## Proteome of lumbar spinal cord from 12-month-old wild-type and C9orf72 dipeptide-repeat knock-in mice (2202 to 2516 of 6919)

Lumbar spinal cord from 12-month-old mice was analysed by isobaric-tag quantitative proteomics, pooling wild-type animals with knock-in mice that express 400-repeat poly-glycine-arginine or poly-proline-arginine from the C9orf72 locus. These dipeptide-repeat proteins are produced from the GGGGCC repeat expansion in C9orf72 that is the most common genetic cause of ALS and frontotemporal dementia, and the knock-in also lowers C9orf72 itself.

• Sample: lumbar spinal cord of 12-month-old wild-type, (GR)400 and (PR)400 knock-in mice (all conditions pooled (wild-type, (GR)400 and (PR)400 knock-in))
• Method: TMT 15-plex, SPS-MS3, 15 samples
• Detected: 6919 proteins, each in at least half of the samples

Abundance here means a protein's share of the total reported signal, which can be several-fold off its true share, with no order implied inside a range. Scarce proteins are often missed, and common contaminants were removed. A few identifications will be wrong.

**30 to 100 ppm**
Aamdc (Mth938 domain-containing protein) [Q8R0P4]; Aarsd1 (Alanyl-tRNA editing protein Aarsd1) [Q3THG9]; Abcd3 (ATP-binding cassette sub-family D member 3) [P55096]; Abcf3 (ATP-binding cassette sub-family F member 3) [Q8K268]; Abi1 (Abl interactor 1) [Q8CBW3]; Acap2 (Arf-GAP with coiled-coil, ANK repeat and PH domain-containing protein 2) [Q6ZQK5]; Ache (Acetylcholinesterase) [P21836]; Acot2 (Acyl-coenzyme A thioesterase 2, mitochondrial) [Q9QYR9]; Acsl4 (Long-chain-fatty-acid--CoA ligase 4) [Q9QUJ7]; Acss2 (Acetyl-coenzyme A synthetase, cytoplasmic) [Q9QXG4]; Adh1 (Alcohol dehydrogenase 1) [P00329]; Adrm1 (Proteasomal ubiquitin receptor ADRM1) [Q9JKV1]; Agap2 (Arf-GAP with GTPase, ANK repeat and PH domain-containing protein 2) [Q3UHD9]; Agpat5 (1-acyl-sn-glycerol-3-phosphate acyltransferase epsilon) [Q9D1E8]; Agps (Alkyldihydroxyacetonephosphate synthase, peroxisomal) [Q8C0I1]; Ahsg (Alpha-2-HS-glycoprotein) [P29699]; Aifm3 (Apoptosis-inducing factor 3) [Q3TY86]; Ajm1 (Apical junction component 1 homolog) [A2AJA9]; Ampd3 (AMP deaminase 3) [O08739].
Amt (Aminomethyltransferase, mitochondrial) [Q8CFA2]; Anxa11 (Annexin A11) [P97384]; Ap3s1 (AP-3 complex subunit sigma-1) [Q9DCR2]; Api5 (Apoptosis inhibitor 5) [O35841]; Aplp1 (Amyloid beta precursor like protein 1) [Q03157]; Arfgef1 (Brefeldin A-inhibited guanine nucleotide-exchange protein 1) [G3X9K3]; Arfgef3 (Brefeldin A-inhibited guanine nucleotide-exchange protein 3) [Q3UGY8]; Arhgap26 (Rho GTPase-activating protein 26) [Q6ZQ82]; Arhgap44 (Rho GTPase-activating protein 44) [Q5SSM3]; Arhgef10 (Rho guanine nucleotide exchange factor 10) [Q8C033]; Arhgef7 (Rho guanine nucleotide exchange factor 7) [Q9ES28]; Arl8b (ADP-ribosylation factor-like protein 8B) [Q9CQW2]; Armc10 (Armadillo repeat-containing protein 10) [Q9D0L7]; Arvcf (Splicing regulator ARVCF) [P98203]; Aspscr1 (Tether containing UBX domain for GLUT4) [Q8VBT9]; Atg4b (Cysteine protease ATG4B) [Q8BGE6]; Atp13a1 (Endoplasmic reticulum transmembrane helix translocase) [Q9EPE9]; Bcr (Breakpoint cluster region protein) [Q6PAJ1]; Bles03 (UPF0696 protein C11orf68 homolog) [Q8VD62].
Borcs5 (BLOC-1-related complex subunit 5) [Q9D920]; Bpgm (Bisphosphoglycerate mutase) [P15327]; C4b (Complement C4-B) [P01029]; Cab39l (Calcium-binding protein 39-like) [Q9DB16]; Cacna2d2 (Voltage-dependent calcium channel subunit alpha-2/delta-2) [Q6PHS9]; Cacnb4 (Voltage-dependent L-type calcium channel subunit beta-4) [Q8R0S4]; Calcoco1 (Calcium-binding and coiled-coil domain-containing protein 1) [Q8CGU1]; Calu (Calumenin) [O35887]; Camsap1 (Calmodulin-regulated spectrin-associated protein 1) [A2AHC3]; Capg (Macrophage-capping protein) [P24452]; Carm1 (Histone-arginine methyltransferase CARM1) [Q9WVG6]; Ccdc25 (Coiled-coil domain-containing protein 25) [Q78PG9]; Ccdc93 (Coiled-coil domain-containing protein 93) [Q7TQK5]; Ccny (Cyclin-Y) [Q8BGU5]; Ccz1 (Vacuolar fusion protein CCZ1 homolog) [Q8C1Y8]; Cd55/Cd55b (Complement decay-accelerating factor, GPI-anchored) [Q61475]; Cdk18 (Cyclin-dependent kinase 18) [Q04899]; Cdv3 (Protein CDV3) [Q4VAA2]; Cfh (Complement factor H) [P06909].
Chmp1a (Charged multivesicular body protein 1a) [Q921W0]; Chmp2b (Charged multivesicular body protein 2b) [Q8BJF9]; Chmp3 (Charged multivesicular body protein 3) [Q9CQ10]; Clasrp (CLK4-associating serine/arginine rich protein) [Q8CFC7]; Cldn19 (Claudin-19) [Q9ET38]; Clmn (Calmin) [Q8C5W0]; Clptm1 (Putative lipid scramblase CLPTM1) [Q8VBZ3]; Cnnm3 (Metal transporter CNNM3) [Q32NY4]; Coa7 (Cytochrome c oxidase assembly factor 7) [Q921H9]; Copg2 (Coatomer subunit gamma-2) [Q9QXK3]; Coq3 (Ubiquinone biosynthesis O-methyltransferase, mitochondrial) [Q8BMS4]; Cracd (Capping protein-inhibiting regulator of actin dynamics) [Q5PR69]; Creld1 (Protein disulfide isomerase Creld1) [Q91XD7]; Crip1 (Cysteine-rich protein 1) [P63254]; Crocc (Rootletin) [Q8CJ40]; Crtac1 (Cartilage acidic protein 1) [Q8R555]; Cryzl1 (Quinone oxidoreductase-like protein 1) [Q921W4]; Csad (Cysteine sulfinic acid decarboxylase) [Q9DBE0]; Csnk1a1 (Casein kinase I isoform alpha) [Q8BK63].
Ctnna1 (Catenin alpha-1) [P26231]; Cyb5b (Cytochrome b5 type B) [Q9CQX2]; Dcun1d1 (DCN1-like protein 1) [Q9QZ73]; Ddx3y (ATP-dependent RNA helicase DDX3Y) [Q62095]; Dgkq (Diacylglycerol kinase theta) [Q6P5E8]; Dglucy (D-glutamate cyclase, mitochondrial) [Q8BH86]; Dhcr7 (7-dehydrocholesterol reductase) [O88455]; Dhodh (Dihydroorotate dehydrogenase (quinone), mitochondrial) [O35435]; Dis3l2 (DIS3-like exonuclease 2) [Q8CI75]; Dkc1 (H/ACA ribonucleoprotein complex subunit DKC1) [Q9ESX5]; Dlgap3 (Disks large-associated protein 3) [Q6PFD5]; Dnaja4 (DnaJ homolog subfamily A member 4) [Q9JMC3]; Dock11 (Dedicator of cytokinesis protein 11) [A2AF47]; Dusp15 (Dual specificity protein phosphatase 15) [Q8R4V2]; Dysf (Dysferlin) [Q9ESD7]; Edil3 (EGF-like repeat and discoidin I-like domain-containing protein 3) [O35474]; Eef1b (Elongation factor 1-beta) [O70251]; Eif2s2 (Eukaryotic translation initiation factor 2 subunit 2) [Q99L45]; Eif3e (Eukaryotic translation initiation factor 3 subunit E) [P60229].
Eif3j1/Eif3j2 (Eukaryotic translation initiation factor 3 subunit J-A) [Q3UGC7]; Eif4e (Eukaryotic translation initiation factor 4E) [P63073]; Elapor2 (Endosome/lysosome-associated apoptosis and autophagy regulator family member 2) [Q3UZV7]; Emc3 (ER membrane protein complex subunit 3) [Q99KI3]; Emc7 (Endoplasmic reticulum membrane protein complex subunit 7) [Q9EP72]; Eppk1 (Epiplakin) [Q8R0W0]; Eps8 (Epidermal growth factor receptor kinase substrate 8) [Q08509]; Erh (Enhancer of rudimentary homolog) [P84089]; Evl (Ena/VASP-like protein) [P70429]; Exoc6b (Exocyst complex component 6B) [A6H5Z3]; Exosc6 (Exosome complex component MTR3) [Q8BTW3]; Ezr (Ezrin) [P26040]; Faf2 (FAS-associated factor 2) [Q3TDN2]; Fdxr (NADPH:adrenodoxin oxidoreductase, mitochondrial) [Q61578]; Fmn2 (Formin-2) [Q9JL04]; Fmod (Fibromodulin) [P50608]; Fnta (Protein farnesyltransferase/geranylgeranyltransferase type-1 subunit alpha) [Q61239]; Fxn (Frataxin, mitochondrial) [O35943]; Gab1 (GRB2-associated-binding protein 1) [Q9QYY0].
Gabra3 (Gamma-aminobutyric acid receptor subunit alpha-3) [P26049]; Gbe1 (1,4-alpha-glucan-branching enzyme) [Q9D6Y9]; Gclm (Glutamate--cysteine ligase regulatory subunit) [O09172]; Glrb (Glycine receptor subunit beta) [P48168]; Glrx5 (Glutaredoxin-related protein 5, mitochondrial) [Q80Y14]; Gmpr2 (GMP reductase 2) [Q99L27]; Gna11 (Guanine nucleotide-binding protein subunit alpha-11) [P21278]; Gnpda1 (Glucosamine-6-phosphate deaminase 1) [O88958]; Golga2 (Golgin subfamily A member 2) [Q921M4]; Gpm6a (Neuronal membrane glycoprotein M6-a) [P35802]; Grin1 (Glutamate receptor ionotropic, NMDA 1) [P35438]; Grm5 (Metabotropic glutamate receptor 5) [Q3UVX5]; Grpel1 (GrpE protein homolog 1, mitochondrial) [Q99LP6]; H2bc21 (Histone H2B type 2-E) [Q64524]; Hbs1l (HBS1-like protein) [Q69ZS7]; Hdac1 (Histone deacetylase 1) [O09106]; Hectd1 (E3 ubiquitin-protein ligase HECTD1) [Q69ZR2]; Hlcs (Biotin--protein ligase) [Q920N2]; Igkc (Immunoglobulin kappa constant) [P01837].
Ilvbl (2-hydroxyacyl-CoA lyase 2) [Q8BU33]; Irf2bpl (Probable E3 ubiquitin-protein ligase IRF2BPL) [Q8K3X4]; Itih2 (Inter-alpha-trypsin inhibitor heavy chain H2) [Q61703]; Itpr1 (Inositol 1,4,5-trisphosphate-gated calcium channel ITPR1) [P11881]; Kank4 (KN motif and ankyrin repeat domain-containing protein 4) [Q6P9J5]; Kcnab1 (Voltage-gated potassium channel subunit beta-1) [P63143]; Kcnab3 (Voltage-gated potassium channel subunit beta-3) [P97382]; Kctd8 (BTB/POZ domain-containing protein KCTD8) [Q50H33]; Kpna1 (Importin subunit alpha-5) [Q60960]; Kpna3 (Importin subunit alpha-4) [O35344]; Lactb (Serine beta-lactamase-like protein LACTB, mitochondrial) [Q9EP89]; Lactb2 (Endoribonuclease LACTB2) [Q99KR3]; Lama5 (Laminin subunit alpha-5) [Q61001]; Lin7c (Protein lin-7 homolog C) [O88952]; Lrrc8a (Volume-regulated anion channel subunit LRRC8A) [Q80WG5]; Lsm2 (U6 snRNA-associated Sm-like protein LSm2) [O35900]; Lztfl1 (Leucine zipper transcription factor-like protein 1) [Q9JHQ5]; Magi2 (Membrane-associated guanylate kinase, WW and PDZ domain-containing protein 2) [Q9WVQ1]; Map7 (Ensconsin) [O88735].
Mast1 (Microtubule-associated serine/threonine-protein kinase 1) [Q9R1L5]; Mavs (Mitochondrial antiviral-signaling protein) [Q8VCF0]; Mcrip1 (Mapk-regulated corepressor-interacting protein 1) [Q3UGS4]; Metap1 (Methionine aminopeptidase 1) [Q8BP48]; Mgll (Monoglyceride lipase) [O35678]; Mia3 (Transport and Golgi organization protein 1 homolog) [Q8BI84]; Mipep (Mitochondrial intermediate peptidase) [A6H611]; Mlec (Malectin) [Q6ZQI3]; Mmab (Corrinoid adenosyltransferase MMAB) [Q9D273]; Mobp (Myelin-associated oligodendrocyte basic protein) [Q9D2P8]; Mogs (Mannosyl-oligosaccharide glucosidase) [Q80UM7]; Mok (MAPK/MAK/MRK overlapping kinase) [Q9WVS4]; Msrb2 (Methionine-R-sulfoxide reductase B2, mitochondrial) [Q78J03]; Mt2 (Metallothionein-2) [P02798]; Mtmr6 (Phosphatidylinositol-3,5-bisphosphate 3-phosphatase MTMR6) [Q8VE11]; Mtmr9 (Myotubularin-related protein 9) [Q9Z2D0]; Nap1l5 (Nucleosome assembly protein 1-like 5) [Q9JJF0]; Ndufaf4 (NADH dehydrogenase [ubiquinone] 1 alpha subcomplex assembly factor 4) [Q9D1H6]; Nedd8 (Ubiquitin-like protein NEDD8) [P29595].
Ngef (Ephexin-1) [Q8CHT1]; Nhlrc2 (NHL repeat-containing protein 2) [Q8BZW8]; Nif3l1 (NIF3-like protein 1) [Q9EQ80]; Nisch (Nischarin) [Q80TM9]; Nlgn2 (Neuroligin-2) [Q69ZK9]; Nlrx1 (NLR family member X1) [Q3TL44]; Nos1 (Nitric oxide synthase 1) [Q9Z0J4]; Nqo2 (Ribosyldihydronicotinamide dehydrogenase [quinone]) [Q9JI75]; Nrip2 (Nuclear receptor-interacting protein 2) [Q9JHR9]; Nt5c2 (Cytosolic purine 5'-nucleotidase) [Q3V1L4]; Nudt21 (Cleavage and polyadenylation specificity factor subunit 5) [Q9CQF3]; Nudt5 (ADP-sugar pyrophosphatase) [Q9JKX6]; Nudt9 (ADP-ribose pyrophosphatase, mitochondrial) [Q8BVU5]; Numbl (Numb-like protein) [O08919]; Opalin (Opalin) [Q7M750]; P33monox (Putative monooxygenase p33MONOX) [Q9DBN4]; Pakap (PALM2-AKAP2 fusion protein) [O54931]; Pde2a (cGMP-dependent 3',5'-cyclic phosphodiesterase) [Q922S4]; Pdlim1 (PDZ and LIM domain protein 1) [O70400].
Pdpk1 (3-phosphoinositide-dependent protein kinase 1) [Q9Z2A0]; Pdxdc1 (Pyridoxal-dependent decarboxylase domain-containing protein 1) [Q99K01]; Pfdn1 (Prefoldin subunit 1) [Q9CWM4]; Pigt (GPI-anchor transamidase component PIGT) [Q8BXQ2]; Pik3c3 (Phosphatidylinositol 3-kinase catalytic subunit type 3) [Q6PF93]; Pin4 (Peptidyl-prolyl cis-trans isomerase NIMA-interacting 4) [Q9CWW6]; Pip4p1 (Type 1 phosphatidylinositol 4,5-bisphosphate 4-phosphatase) [Q3TWL2]; Pithd1 (PITH domain-containing protein 1) [Q8BWR2]; Plaat3 (Phospholipase A and acyltransferase 3) [Q8R3U1]; Plcb3 (1-phosphatidylinositol 4,5-bisphosphate phosphodiesterase beta-3) [P51432]; Plcxd3 (PI-PLC X domain-containing protein 3) [Q8BLJ3]; Pls1 (Plastin-1) [Q3V0K9]; Pnpt1 (Polyribonucleotide nucleotidyltransferase 1, mitochondrial) [Q8K1R3]; Ppm1e (Protein phosphatase 1E) [Q80TL0]; Ppp1r9b (Neurabin-2) [Q6R891]; Ppp3r1 (Calcineurin subunit B type 1) [Q63810]; Prex1 (Phosphatidylinositol 3,4,5-trisphosphate-dependent Rac exchanger 1 protein) [Q69ZK0]; Prkcsh (Glucosidase 2 subunit beta) [O08795]; Prpf40a (Pre-mRNA-processing factor 40 homolog A) [Q9R1C7].
Prpf6 (Pre-mRNA-processing factor 6) [Q91YR7]; Prpsap2 (Phosphoribosyl pyrophosphate synthase-associated protein 2) [Q8R574]; Prune1 (Exopolyphosphatase PRUNE1) [Q8BIW1]; Psmb4 (Proteasome subunit beta type-4) [P99026]; Ptcd3 (Small ribosomal subunit protein mS39) [Q14C51]; Pycr2 (Pyrroline-5-carboxylate reductase 2) [Q922Q4]; Pygl (Glycogen phosphorylase, liver form) [Q9ET01]; Qars1 (Glutamine--tRNA ligase) [Q8BML9]; Rab23 (Ras-related protein Rab-23) [P35288]; Rab24 (Ras-related protein Rab-24) [P35290]; Rab4b (Ras-related protein Rab-4B) [Q91ZR1]; Raly (RNA-binding protein Raly) [Q64012]; Ranbp3 (Ran-binding protein 3) [Q9CT10]; Rap1gap2 (Rap1 GTPase-activating protein 2) [Q5SVL6]; Rapgef2 (Rap guanine nucleotide exchange factor 2) [Q8CHG7]; Rbm3 (RNA-binding protein 3) [O89086]; Rgs17 (Regulator of G-protein signaling 17) [Q9QZB0]; Ric8a (Chaperone Ric-8A) [Q3TIR3]; Rims2 (Regulating synaptic membrane exocytosis protein 2) [Q9EQZ7].
Rpl31 (Large ribosomal subunit protein eL31) [P62900]; Rps23 (Small ribosomal subunit protein uS12) [P62267]; Rps27l (Small ribosomal subunit protein eS27-like) [Q6ZWY3]; Rptor (Regulatory-associated protein of mTOR) [Q8K4Q0]; Rtn4ip1 (NAD(P)H oxidoreductase RTN4IP1, mitochondrial) [Q924D0]; S100a1 (Protein S100-A1) [P56565]; S100a11 (Protein S100-A11) [P50543]; Scamp5 (Secretory carrier-associated membrane protein 5) [Q9JKD3]; Sdhc (Succinate dehydrogenase cytochrome b560 subunit, mitochondrial) [Q9CZB0]; Sdsl (Serine dehydratase-like) [Q8R238]; Sel1l (Protein sel-1 homolog 1) [Q9Z2G6]; Sephs1 (Selenide, water dikinase 1) [Q8BH69]; Serpina1c (Alpha-1-antitrypsin 1-3) [Q00896]; Serpinc1 (Antithrombin-III) [P32261]; Sh3glb1 (Endophilin-B1) [Q9JK48]; Shank1 (SH3 and multiple ankyrin repeat domains protein 1) [D3YZU1]; Slc12a6 (Solute carrier family 12 member 6) [Q924N4]; Slc17a6 (Vesicular glutamate transporter 2) [Q8BLE7]; Slc25a20 (Mitochondrial carnitine/acylcarnitine carrier protein) [Q9Z2Z6].
Slc6a17 (Sodium-dependent neutral amino acid transporter SLC6A17) [Q8BJI1]; Smap (Small acidic protein) [Q9R0P4]; Smarca2 (SWI/SNF-related matrix-associated actin-dependent regulator of chromatin subfamily A member 2) [Q6DIC0]; Smcr8 (Guanine nucleotide exchange protein SMCR8) [Q3UMB5]; Smpdl3b (Acid sphingomyelinase-like phosphodiesterase 3b) [P58242]; Snap23 (Synaptosomal-associated protein 23) [O09044]; Snrpd2 (Small nuclear ribonucleoprotein Sm D2) [P62317]; Sntb1 (Beta-1-syntrophin) [Q99L88]; Snx12 (Sorting nexin-12) [O70493]; Sorbs3 (Vinexin) [Q9R1Z8]; Spag1 (Sperm-associated antigen 1) [Q80ZX8]; Sqor (Sulfide:quinone oxidoreductase, mitochondrial) [Q9R112]; Sqstm1 (Sequestosome-1) [Q64337]; Srrm2 (Serine/arginine repetitive matrix protein 2) [Q8BTI8]; Stat5b/Stat5a (Signal transducer and activator of transcription 5B) [P42232]; Stim1 (Stromal interaction molecule 1) [P70302]; Stmn3 (Stathmin-3) [O70166]; Stoml2 (Stomatin-like protein 2, mitochondrial) [Q99JB2]; Ston2 (Stonin-2) [Q8BZ60].
Stx7 (Syntaxin-7) [O70439]; Stxbp5l (Syntaxin-binding protein 5-like) [Q5DQR4]; Synj2bp (Synaptojanin-2-binding protein) [Q9D6K5]; Syt12 (Synaptotagmin-12) [Q920N7]; Tacc1 (Transforming acidic coiled-coil-containing protein 1) [Q6Y685]; Tanc1 (Protein TANC1) [Q0VGY8]; Taok1 (Serine/threonine-protein kinase TAO1) [Q5F2E8]; Tbcc (Tubulin-specific chaperone C) [Q8VCN9]; Tbcel (Tubulin-specific chaperone cofactor E-like protein) [Q8C5W3]; Tcerg1 (Transcription elongation regulator 1) [Q8CGF7]; Tcof1 (Treacle protein) [O08784]; Tdrkh (Tudor and KH domain-containing protein) [Q80VL1]; Tecpr1 (Tectonin beta-propeller repeat-containing protein 1) [Q80VP0]; Tinagl1 (Tubulointerstitial nephritis antigen-like) [Q99JR5]; Tmx1 (Thioredoxin-related transmembrane protein 1) [Q8VBT0]; Tmx4 (Thioredoxin-related transmembrane protein 4) [Q8C0L0]; Tom1 (Target of Myb1 membrane trafficking protein) [O88746]; Top1 (DNA topoisomerase 1) [Q04750]; Tp53bp1 (TP53-binding protein 1) [P70399].
Tpp1 (Tripeptidyl-peptidase 1) [O89023]; Trappc12 (Trafficking protein particle complex subunit 12) [Q8K2L8]; Trpv2 (Transient receptor potential cation channel subfamily V member 2) [Q9WTR1]; Tsn (Translin) [Q62348]; Tsr2 (Pre-rRNA-processing protein TSR2 homolog) [Q8C8T8]; Txnrd3 (Thioredoxin reductase 3) [Q99MD6]; Uap1 (UDP-N-acetylhexosamine pyrophosphorylase) [Q91YN5]; Ubash3b (Ubiquitin-associated and SH3 domain-containing protein B) [Q8BGG7]; Ube2z (Ubiquitin-conjugating enzyme E2 Z) [Q3UE37]; Ube3c (Ubiquitin-protein ligase E3C) [Q80U95]; Ubr1 (E3 ubiquitin-protein ligase UBR1) [O70481]; Ubxn4 (UBX domain-containing protein 4) [Q8VCH8]; Unc13a (Protein unc-13 homolog A) [Q4KUS2]; Upf2 (Regulator of nonsense transcripts 2) [A2AT37]; Urod (Uroporphyrinogen decarboxylase) [P70697]; Vcam1 (Vascular cell adhesion protein 1) [P29533]; Vps13a (Intermembrane lipid transfer protein VPS13A) [Q5H8C4]; Vps16 (Vacuolar protein sorting-associated protein 16 homolog) [Q920Q4]; Vps33a (Vacuolar protein sorting-associated protein 33A) [Q9D2N9].
Vps4a (Vacuolar protein sorting-associated protein 4A) [Q8VEJ9]; Vps52 (Vacuolar protein sorting-associated protein 52 homolog) [Q8C754]; Wasf3 (Actin-binding protein WASF3) [Q8VHI6]; Wdr91 (WD repeat-containing protein 91) [Q7TMQ7]; Wfs1 (Wolframin) [P56695]; Wwp1 (NEDD4-like E3 ubiquitin-protein ligase WWP1) [Q8BZZ3]; Yars2 (Tyrosine--tRNA ligase, mitochondrial) [Q8BYL4]; Yme1l1 (ATP-dependent zinc metalloprotease YME1L1) [O88967]; Zc3h15 (Zinc finger CCCH domain-containing protein 15) [Q3TIV5]; Zmpste24 (CAAX prenyl protease 1 homolog) [Q80W54]; Zzef1 (Zinc finger ZZ-type and EF-hand domain-containing protein 1) [Q5SSH7].